**Vibrio cholerae VC_A0574 (N-acetyltransferase domain-containing protein) [Q9KM15]**

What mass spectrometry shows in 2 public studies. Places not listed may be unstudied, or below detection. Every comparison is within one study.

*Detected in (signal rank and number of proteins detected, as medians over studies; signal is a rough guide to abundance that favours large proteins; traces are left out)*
* cultured cells; no. 810 of 2200 (1 study)

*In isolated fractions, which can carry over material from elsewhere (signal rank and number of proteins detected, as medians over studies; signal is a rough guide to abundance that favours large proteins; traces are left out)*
* cultured cells, membranes; no. 460 of 1700 (1 study)

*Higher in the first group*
* rpoN knockout vs wild type — Vibrio cholerae cells — 1.8× (n=4)
* luxO knockout vs wild type — Vibrio cholerae cells — 1.9× (n=4)
* hapR complemented vs parent strain — Vibrio cholerae N16961 cells — 1.6× (n=4)

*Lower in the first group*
* luxO and hapR double knockout vs luxO knockout — Vibrio cholerae cells — 2× (n=4)